RAB22A Ras-related protein Rab-22A, Homo sapiens (entries 1 to 268 of 537)

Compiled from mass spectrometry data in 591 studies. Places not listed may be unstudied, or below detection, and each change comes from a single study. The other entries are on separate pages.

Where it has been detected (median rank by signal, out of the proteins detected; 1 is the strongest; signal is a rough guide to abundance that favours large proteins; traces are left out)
2-cell embryo — no. 720 of 6100 (1 study)
germinal vesicle oocytes — no. 840 of 6000 (1 study)
blood neutrophils — no. 880 of 4300 (4 studies, 410 to 1100)
PEO1 cells — no. 1200 of 6300 (1 study)
iPSC-derived dopaminergic neurons — no. 1500 of 8800 (1 study)
NCI-H660 cells — no. 1500 of 9500 (1 study)
infected red blood cells (Plasmodium falciparum with Homo sapiens) — no. 800 of 1900 (1 study)
colon goblet cells — no. 1500 of 6800 (1 study)
HT-29 cells — no. 1900 of 9100 (3 studies, 1600 to 3800)
pancreatic ductal adenocarcinoma xenograft (Homo sapiens with Mus musculus) — no. 1000 of 2800 (1 study)
skin organoid epidermis — no. 1700 of 7100 (1 study)
temporal lobe — no. 1300 of 3800 (1 study)
gingival fibroblasts (Homo sapiens with Human alphaherpesvirus 1) — no. 1500 of 5200 (1 study)
MCF10A cells — no. 1800 of 7200 (5 studies, 330 to 3800)
MFM223 and MDA-MB-231 cells — no. 1800 of 6900 (1 study)
intestinal organoid monolayers (Homo sapiens with microbial community) — no. 1700 of 6300 (1 study)
H441 cells — no. 1900 of 7700 (2 studies, 1800 to 2000)
prostate cancer organoids — no. 1800 of 7100 (1 study)
BxPC-3 cells — no. 1300 of 3400 (2 studies)
cholangiocytes — no. 1900 of 7500 (1 study)
HBLAK cells — no. 1100 of 2400 (1 study)
teratoma — no. 1300 of 3400 (1 study)
skin mast cells — no. 1300 of 2900 (1 study)
colon organoids — no. 2000 of 7500 (1 study)
medulla oblongata — no. 1300 of 2900 (1 study)
head and neck squamous cell carcinoma tumor — no. 2300 of 9200 (1 study)
urothelial tumor cells — no. 1400 of 3700 (1 study)
143B cells — no. 1600 of 4500 (1 study)
BLM cells — no. 2100 of 7700 (1 study)
oocytes — no. 1100 of 1900 (1 study)
OVCAR-3 cells — no. 2300 of 8700 (2 studies, 1800 to 2800)
AsPC-1 cells — no. 2000 of 6700 (1 study)
U251 cells — no. 1900 of 5400 (3 studies, 1800 to 3700)
T24 cells — no. 2200 of 7700 (2 studies, 1600 to 2800)
OV231 cells — no. 2100 of 7200 (1 study)
stratum corneum — no. 1500 of 3500 (1 study)
middle temporal gyrus — no. 1500 of 3200 (1 study)
fibroblasts — no. 2200 of 7300 (3 studies, 660 to 3100)
N/TERT-1 keratinocytes — no. 2100 of 6900 (1 study)
MCF-7 cells — no. 1900 of 5700 (22 studies, middle half 1700 to 2600)
iPSC-derived cortical neurons — no. 1900 of 5500 (2 studies, 1400 to 2500)
LX-2 cells — no. 2200 of 7300 (2 studies, 2000 to 2400)
sensorimotor cortex — no. 1500 of 3200 (1 study)
BT-474 cells — no. 2000 of 5800 (4 studies, 890 to 2200)
platelets — no. 1600 of 3500 (3 studies, 1400 to 2500)
blood platelets — no. 1700 of 3700 (2 studies, 1500 to 1800)
substantia nigra — no. 1900 of 5000 (2 studies, 1700 to 2200)
occipital cortex — no. 1700 of 3800 (1 study)
bladder cancer cell lines — no. 1900 of 4900 (1 study)
iPSC-derived midbrain dopaminergic neurons — no. 2300 of 6800 (2 studies, 1700 to 2900)
SCaBER cells — no. 2100 of 5400 (1 study)
articular chondrocytes — no. 2400 of 7200 (1 study)
Huh7 cells (Homo sapiens with Severe acute respiratory syndrome coronavirus 2) — no. 2500 of 7600 (1 study)
NCI-H1975 cells — no. 2500 of 7900 (1 study)
temporal cortex — no. 2000 of 4800 (2 studies, 1900 to 2100)
synovial membrane — no. 2400 of 7000 (1 study)
glioblastoma stem cells — no. 1400 of 2500 (1 study)
iPSC-derived astrocytes — no. 2400 of 6800 (3 studies, 1800 to 3200)
HCCLM3 cells — no. 2200 of 5800 (1 study)
monocyte-derived macrophages — no. 2200 of 5700 (5 studies, 1300 to 3500)
myospheres — no. 1500 of 2500 (1 study)
MCF7 and T47D cells — no. 2500 of 7400 (1 study)
HFE145 cells — no. 1400 of 2400 (1 study)
cerebral organoids — no. 2600 of 7500 (3 studies, 2500 to 4900)
organotypic epidermis — no. 2400 of 6700 (1 study)
T-ALL cells — no. 2600 of 7500 (1 study)
transplanted colon organoids — no. 2000 of 4700 (1 study)
A431 cells — no. 2600 of 7900 (3 studies, 1900 to 3400)
RKO cells — no. 2400 of 6500 (4 studies, 1700 to 4700)
Flp-In T-REx 293 cells — no. 2700 of 8300 (1 study)
thyroid — no. 1400 of 2200 (1 study)
iPSC-derived microglia — no. 2500 of 6700 (2 studies, 890 to 4000)
SNU-C5 cells (Homo sapiens with Escherichia coli) — no. 2900 of 9100 (1 study)
THP-1 macrophages (Homo sapiens with Vaccinia virus) — no. 2600 of 7200 (1 study)
T47D cells — no. 2300 of 5900 (3 studies, 2200 to 2600)
MOLT-4 cells — no. 2400 of 6100 (1 study)
MCF7-TR cells — no. 1700 of 3100 (1 study)
COR-L24 cells — no. 2800 of 8500 (1 study)
nasal mucosa — no. 1900 of 4000 (1 study)
pheochromocytoma cells — no. 1800 of 3600 (1 study)
cerebellum — no. 1800 of 3400 (2 studies, 1600 to 2000)
bronchoalveolar lavage fluid — no. 2100 of 4600 (1 study)
A673 cells — no. 2400 of 6300 (1 study)
mammary xenograft tumor (Homo sapiens with Mus musculus) — no. 2800 of 8100 (1 study)
skin fibroblasts — no. 2300 of 5700 (3 studies, 1900 to 5500)
Huh1 cells — no. 2400 of 5900 (2 studies, 2300 to 2400)
PC-3 cells — no. 2600 of 6900 (7 studies, 1800 to 4900)
OE33 cells — no. 2100 of 4600 (2 studies, 1600 to 2600)
adrenal gland — no. 2500 of 6300 (3 studies, 1800 to 3500)
HPAF-II cells — no. 1800 of 3400 (2 studies, 880 to 2700)
glioma stem cells — no. 2900 of 8500 (2 studies, 1500 to 4200)
cortical organoids — no. 2200 of 4900 (3 studies, 1900 to 3100)
ARPE-19 cells — no. 2500 of 6600 (2 studies, 2500 to 2600)
exocrine pancreas — no. 2600 of 6700 (1 study)
SK-MEL-147 cells — no. 2800 of 8000 (1 study)
LS1034 cells — no. 2800 of 7900 (1 study)
urothelial tumoroids — no. 1900 of 3800 (1 study)
kidney — no. 2300 of 5400 (2 studies, 1600 to 3000)
LPS141 cells — no. 2900 of 8200 (1 study)
olfactory mucosa — no. 1800 of 3300 (1 study)
skeletal muscle myotubes — no. 1900 of 3400 (2 studies, 1300 to 2400)
kidney tubulointerstitium — no. 2600 of 6800 (1 study)
hippocampus — no. 2000 of 4100 (2 studies, 1900 to 2200)
THP-1 cells — no. 2200 of 4800 (5 studies, 1600 to 4400)
QBI-293 cells — no. 2700 of 7000 (1 study)
CD4+CCR6+ T cells — no. 2300 of 5000 (1 study)
pancreatic cancer cells — no. 2500 of 6300 (3 studies, 1700 to 2600)
MDA-MB-231 cells — no. 2500 of 6000 (16 studies, middle half 2000 to 3000)
SNU-C5 cells — no. 2900 of 8000 (1 study)
HMy2.C1R cells — no. 2800 of 7700 (1 study)
cultured cancer cells — no. 3000 of 8300 (1 study)
thoracic aorta — no. 2700 of 6800 (1 study)
cerebral cortex — no. 2400 of 5600 (3 studies, 2100 to 4000)
lung — no. 2800 of 7300 (4 studies, 2100 to 4100)
mesangial cells — no. 2700 of 6800 (1 study)
peripheral blood mononuclear cells — no. 2600 of 6100 (4 studies, 2000 to 3800)
HUVEC — no. 2800 of 7500 (4 studies, 2500 to 4400)
EA.hy926 cells — no. 2900 of 7900 (2 studies, 2700 to 3200)
Calu-3 cells (Homo sapiens with Severe acute respiratory syndrome coronavirus 2) — no. 2800 of 7400 (3 studies, 2400 to 4300)
soleus muscle — no. 2500 of 5800 (1 study)
SU.86.86 cells — no. 2900 of 7900 (1 study)
OV81.2 cells — no. 2800 of 7200 (1 study)
bone marrow plasma cells — no. 2600 of 5900 (1 study)
melanoma — no. 2800 of 7300 (3 studies, 2100 to 4900)
SW480 cells — no. 2900 of 7900 (5 studies, 2400 to 3100)
KM12 cells — no. 2700 of 6700 (1 study)
synovial fibroblasts — no. 2600 of 6000 (1 study)
iPSC-derived macrophages — no. 2700 of 6400 (2 studies, 750 to 4600)
olfactory bulb — no. 1900 of 3300 (1 study)
neutrophils — no. 1900 of 3200 (3 studies, 1600 to 2000)
HUVEC-CS cells — no. 2600 of 5900 (1 study)
skin tumor — no. 2700 of 6500 (1 study)
breast — no. 2800 of 6600 (2 studies, 2200 to 3300)
adipocytes — no. 1900 of 3000 (1 study)
Tig120 fibroblasts — no. 2000 of 3500 (1 study)
SK-BR-3 cells — no. 2600 of 5700 (2 studies, 1600 to 3600)
HFF-1 cells — no. 2500 of 5400 (3 studies, 2400 to 3600)
keratinocytes — no. 2200 of 4100 (4 studies, 2000 to 2400)
prefrontal cortex — no. 3200 of 8500 (1 study)
Merkel cell carcinoma xenograft tumor (Homo sapiens with Mus musculus) — no. 3600 of 11000 (1 study)
proximal tubular epithelial cells — no. 2700 of 6400 (1 study)
breast tumor — no. 2800 of 6700 (1 study)
SK-MEL-2 cells — no. 2800 of 6600 (1 study)
urothelial cells — no. 3000 of 7500 (1 study)
urothelial cells (Homo sapiens with BK polyomavirus) — no. 3000 of 7500 (1 study)
MOLM-13 cells — no. 2800 of 6600 (2 studies, 2100 to 3500)
limbal epithelial stem cells — no. 2200 of 4100 (1 study)
gastric cancer cell lines — no. 3000 of 7500 (1 study)
bone marrow mesenchymal stromal cells — no. 2400 of 4800 (2 studies, 2400 to 2500)
iPSC-derived neural cells — no. 3200 of 8300 (1 study)
dermal microvascular endothelial cells — no. 2900 of 6700 (2 studies, 2700 to 3100)
pancreatic neuroendocrine neoplasm — no. 2900 of 7000 (1 study)
GAMG cells — no. 2900 of 7000 (2 studies, 1700 to 4200)
IMR-90 cells — no. 3100 of 7500 (1 study)
OVCAR-8 cells — no. 2900 of 6600 (1 study)
BT-549 cells — no. 3000 of 7000 (3 studies, 1500 to 3100)
skin — no. 2300 of 4300 (2 studies, 1100 to 3600)
dermal fibroblasts — no. 2700 of 5800 (6 studies, 1400 to 3800)
T cells — no. 2500 of 5100 (3 studies, 2500 to 3000)
RD cells — no. 3100 of 7700 (2 studies, 2900 to 3300)
Panc 10.05 cells — no. 2600 of 5500 (1 study)
endothelial cells — no. 2300 of 4300 (1 study)
LS174T cells — no. 2800 of 6000 (1 study)
colorectal tumor — no. 3200 of 8000 (2 studies, 2100 to 4300)
22Rv1 cells — no. 2800 of 6300 (4 studies, 1800 to 3300)
midbrain organoids — no. 2800 of 6300 (1 study)
SW620 cells — no. 2900 of 6800 (3 studies, 2000 to 3600)
coronary artery endothelial cells — no. 2500 of 4800 (1 study)
KYSE-270 cells — no. 3200 of 8300 (1 study)
Caco-2 cells — no. 2600 of 5200 (5 studies, 1800 to 4600)
macrophages — no. 2200 of 3600 (2 studies, 2000 to 2300)
memory T cells — no. 2700 of 5500 (1 study)
HLE-B3 cells — no. 2400 of 4600 (1 study)
NCI-H929 cells — no. 3300 of 8500 (1 study)
A549 cells (Homo sapiens with Influenza A virus) — no. 3300 of 8600 (3 studies, 2300 to 4700)
HBEC3-KT cells — no. 2400 of 4600 (1 study)
bronchial epithelial cells (Homo sapiens with Severe acute respiratory syndrome-related coronavirus) — no. 2700 of 5400 (1 study)
fibroblasts (Homo sapiens with Murine respirovirus) — no. 3100 of 7300 (1 study)
prostate cancer cells — no. 3300 of 8400 (2 studies, 3100 to 3500)
BT-20 cells — no. 2800 of 6000 (2 studies, 2500 to 3100)
HMEC-1 cells — no. 2100 of 3300 (1 study)
induced neurons — no. 3000 of 6700 (4 studies, 88 to 3900)
cultured breast cell line — no. 3000 of 6900 (1 study)
CD4+ T cells — no. 3200 of 7700 (2 studies, 3000 to 3400)
MM.1S cells — no. 3000 of 6800 (3 studies, 2600 to 3600)
cervical squamous cell carcinoma cells — no. 2900 of 6300 (1 study)
iPSC-derived cardioids — no. 2500 of 4600 (1 study)
regulatory T cells — no. 2100 of 3100 (1 study)
Calu-3 cells — no. 3200 of 7400 (2 studies, 2200 to 4100)
HPAC cells — no. 2900 of 6100 (1 study)
293T cells — no. 3200 of 7600 (1 study)
pancreatic stellate cells — no. 2400 of 4200 (1 study)
293T cells (Homo sapiens with Severe acute respiratory syndrome coronavirus 2) — no. 3200 of 7600 (1 study)
bone marrow stromal stem cells — no. 2300 of 3700 (1 study)
brain — no. 2600 of 5100 (3 studies, 1100 to 3900)
iPSC-derived neuronal cells — no. 3300 of 7600 (1 study)
white matter — no. 2200 of 3600 (3 studies, 810 to 2500)
PSN1 cells — no. 3500 of 8900 (1 study)
ovary — no. 2200 of 3600 (2 studies, 1200 to 3300)
MAST109 cells — no. 3500 of 8700 (1 study)
HaCaT cells — no. 3200 of 7100 (4 studies, 2600 to 5700)
HSMM-C3 cells — no. 2400 of 4100 (1 study)
LNCaP cells — no. 3000 of 6600 (3 studies, 3000 to 3800)
SCC-25 cells — no. 2100 of 3300 (1 study)
K029A cells — no. 3100 of 6600 (1 study)
AC16 cells — no. 3000 of 6500 (2 studies, 2200 to 3800)
naive T cells — no. 2800 of 5400 (1 study)
iPSC-derived endothelial cells — no. 3100 of 6700 (1 study)
hepatic stellate cells — no. 3100 of 6400 (1 study)
Caco-2 cells (Homo sapiens with Severe acute respiratory syndrome coronavirus 2) — no. 2700 of 5100 (4 studies, 2300 to 3000)
Huh7 cells (Homo sapiens with MERS coronavirus) — no. 3200 of 6900 (1 study)
SW1463 cells — no. 3500 of 8600 (1 study)
HK-2 cells — no. 2600 of 4600 (2 studies, 2000 to 3200)
HFFF-TERT fibroblasts (Homo sapiens with human cytomegalovirus) — no. 2900 of 5800 (1 study)
SW1990 cells — no. 3200 of 7000 (1 study)
SiHa cells (Homo sapiens with Human papillomavirus type 16) — no. 2400 of 3900 (1 study)
pancreatic islets — no. 2900 of 5800 (2 studies, 2600 to 3200)
anterior lens capsule — no. 2800 of 5500 (1 study)
SH-SY5Y cells — no. 3300 of 7500 (11 studies, middle half 3300 to 4000)
nasal epithelium ALI culture — no. 2500 of 4300 (1 study)
Mast97 cells — no. 3600 of 8700 (1 study)
ovarian tumor — no. 3300 of 7300 (3 studies, 2800 to 3600)
renal proximal tubular epithelial cells — no. 3400 of 7500 (1 study)
nasal epithelium ALI culture (Homo sapiens with Severe acute respiratory syndrome coronavirus 2) — no. 2500 of 4300 (1 study)
brain microvascular endothelial cells — no. 2800 of 5300 (3 studies, 2400 to 2900)
RH36 cells — no. 2500 of 4300 (1 study)
HCT-15 cells — no. 3000 of 5900 (2 studies, 2400 to 3500)
hippocampal graft (Homo sapiens with Mus musculus) — no. 3400 of 7600 (1 study)
bronchial epithelial cells — no. 2900 of 5500 (1 study)
bronchial epithelial cells (Homo sapiens with Severe acute respiratory syndrome coronavirus 2) — no. 2900 of 5400 (1 study)
Panc-1 cells — no. 3200 of 6600 (5 studies, 1200 to 3600)
tonsil — no. 2800 of 5000 (1 study)
brain organoids (Homo sapiens with Oropouche virus) — no. 2900 of 5200 (1 study)
pancreas — no. 3100 of 6200 (3 studies, 1000 to 3700)
renal proximal tubular epithelial cells (Homo sapiens with BK polyomavirus) — no. 3400 of 7500 (1 study)
hTERT RPE-1 cells — no. 3500 of 7800 (2 studies, 2600 to 4400)
C-28/I2 cells — no. 2400 of 3800 (1 study)
MIA PaCa-2 cells — no. 3200 of 6500 (6 studies, 2300 to 4700)
blastocyst — no. 3000 of 5800 (1 study)
pancreatic duct-like organoids — no. 2900 of 5200 (2 studies, 2300 to 3400)
Huh7 cells — no. 3400 of 7400 (4 studies, 2500 to 3900)
JJN-3 cells — no. 3700 of 8400 (1 study)
A549 cells — no. 3500 of 7400 (12 studies, middle half 2900 to 4400)
carotid atherosclerotic plaque — no. 2700 of 4400 (1 study)
myotubes — no. 2800 of 4800 (1 study)
DLD-1 cells — no. 3800 of 8900 (3 studies, 2600 to 4000)
colorectal adenoma — no. 3200 of 6300 (2 studies, 3100 to 3300)
CuFi-5 cells — no. 2500 of 3700 (1 study)
umbilical vein endothelial cells — no. 3200 of 6200 (2 studies, 2300 to 4000)
K562 cells — no. 3500 of 7200 (10 studies, middle half 3100 to 3700)
myocardium — no. 3200 of 6000 (1 study)
SK-OV-3 cells — no. 2800 of 4800 (1 study)
KM12SM cells — no. 3400 of 6700 (1 study)
OECM-1 cells — no. 3400 of 6700 (1 study)
TIG-3 cells — no. 3400 of 6700 (1 study)
HEK293T cells — no. 3500 of 7400 (11 studies, middle half 2900 to 4500)
HT-1080 cells — no. 3700 of 8200 (3 studies, 2600 to 4300)
brainstem — no. 2600 of 4000 (1 study)
bile duct — no. 2800 of 4600 (1 study)
OVSAHO cells — no. 2900 of 5000 (1 study)
PNT1A cells — no. 3000 of 5300 (1 study)
osteoblasts — no. 3500 of 7100 (1 study)
Ishikawa cells — no. 2600 of 3900 (1 study)
KCNR cells — no. 3900 of 8700 (1 study)
colon — no. 3100 of 5600 (2 studies, 2700 to 3500)
foreskin fibroblasts — no. 3600 of 7200 (1 study)
craniopharyngioma — no. 3000 of 5300 (1 study)
SW480 and SW620 cells — no. 2500 of 3700 (1 study)